**Chlorocebus sabaeus TCP11L1 (T-complex 11 like 1)**

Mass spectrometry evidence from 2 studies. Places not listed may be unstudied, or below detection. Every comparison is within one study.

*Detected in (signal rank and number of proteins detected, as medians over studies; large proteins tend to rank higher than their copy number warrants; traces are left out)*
• COS-7 cells | no. 3100 of 7900 (1 study)
• Vero E6 cells (Chlorocebus sabaeus with Severe acute respiratory syndrome coronavirus 2) | no. 3600 of 6100 (1 study)
• Vero E6 cells | no. 3800 of 6100 (1 study)